## Sus scrofa LECT2 – Leukocyte cell derived chemotaxin 2 [A0A5G2QJT3]

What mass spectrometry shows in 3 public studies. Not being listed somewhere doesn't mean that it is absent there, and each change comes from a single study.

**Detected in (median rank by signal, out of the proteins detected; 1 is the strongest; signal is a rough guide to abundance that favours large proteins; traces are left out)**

articular cartilage	no. 30 of 520 (1 study)
blood plasma	no. 310 of 1000 (1 study)

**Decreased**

blood plasma of female Yorkshire pigs depleted of abundant proteins, 36 h into the experiment | abdominal sepsis with early APRV vs sham laparotomy | 2× (n=4)